Rpl29, Large ribosomal subunit protein eL29 in Rattus norvegicus [P25886]

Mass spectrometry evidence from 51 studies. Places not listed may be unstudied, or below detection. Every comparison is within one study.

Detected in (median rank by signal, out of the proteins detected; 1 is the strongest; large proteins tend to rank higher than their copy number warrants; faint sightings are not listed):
- submandibular gland  #250 of 4700 (1 study)
- INS-1E cells  #350 of 6300 (2 studies, 260 to 440)
- INS-1 cells  #390 of 5000 (1 study)
- INS-1 832/13 cells  #330 of 3200 (1 study)
- skin  #160 of 780 (1 study)
- cultured neuronal cells  #510 of 6300 (1 study)
- oligodendrocyte precursor cells  #580 of 3400 (1 study)
- atrial cardiomyocytes  #690 of 4400 (1 study)
- bone marrow mesenchymal stromal cells  #910 of 7300 (1 study)
- skeletal muscle  #740 of 3400 (1 study)
- spleen  #720 of 2600 (1 study)
- RCS cells  #820 of 3400 (1 study)
- heart primordium  #1300 of 7200 (1 study)
- PC12 cells  #1000 of 3600 (1 study)
- cardiomyocytes  #1000 of 3500 (4 studies, 710 to 1800)
- hippocampus  #1500 of 6800 (4 studies, 850 to 3000)
- cortical neurons  #1300 of 4700 (1 study)
- primitive heart tube  #1700 of 7100 (1 study)
- testis  #1100 of 2900 (3 studies, 1100 to 1600)
- heart  #1400 of 4200 (4 studies, 110 to 2000)
- liver  #1100 of 2600 (9 studies, middle half 850 to 1300)
- muscle  #820 of 1400 (1 study)
- frontal cortex  #1700 of 5800 (2 studies, 620 to 2700)
- lung  #1600 of 5100 (3 studies, 1300 to 5600)
- neurointermediate lobe of pituitary  #2200 of 7800 (1 study)
- spinal cord  #1900 of 4900 (3 studies, 1800 to 3900)
- kidney  #1400 of 2900 (5 studies, 500 to 1800)
- heart ventricle  #1300 of 2100 (1 study)
- primary hepatocytes  #1300 of 2200 (1 study)
- cardiac fibroblasts  #1600 of 2800 (1 study)
- brain  #1800 of 3200 (3 studies, 1500 to 1900)
- heart left ventricle  #1900 of 3400 (1 study)
- medial prefrontal cortex  #2800 of 4500 (1 study)
- trigeminal ganglion  #3100 of 4800 (1 study)

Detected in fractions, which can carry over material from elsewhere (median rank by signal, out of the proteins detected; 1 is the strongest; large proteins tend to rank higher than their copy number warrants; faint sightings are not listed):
- INS-1E cells, nucleus  #220 of 9300 (1 study)
- INS-1E cells, membranes  #270 of 9300 (1 study)
- INS-1E cells, cytoplasm  #520 of 6800 (1 study)
- L6 myoblasts, membranes  #860 of 6200 (1 study)

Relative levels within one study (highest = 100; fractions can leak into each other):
- liver 100, spleen 72, heart 30, skeletal muscle 24, down to brain 12
- fractions of INS-1E cells: nucleus 100, whole 49, membranes 45, cytoplasm 31

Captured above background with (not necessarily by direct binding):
- streptavidin pull-downs of biotinylated proteins from neonatal rat ventricular cardiomyocytes expressing BioID2 | Cypher-BioID2 pull-down vs BioID2 alone | 2.3× (n=3)

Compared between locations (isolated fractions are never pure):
- femoral bone tissue of rats | defect callus with scaffold vs contralateral bone, diabetic rats, 21 days | 2.1× higher (n=4)
- Rattus norvegicus INS-1E cells | cytoplasm vs total lysate | 2× lower (n=3)
- Rattus norvegicus INS-1E cells | nucleus vs total lysate | 1.9× higher (n=3)
- Rattus norvegicus | kidney vs liver | 2.1× lower (n=3)
- Rattus norvegicus | liver vs brain | 7.3× higher (n=8, technical repeats)
- Rattus norvegicus | lung vs kidney | 1.7× lower (n=4)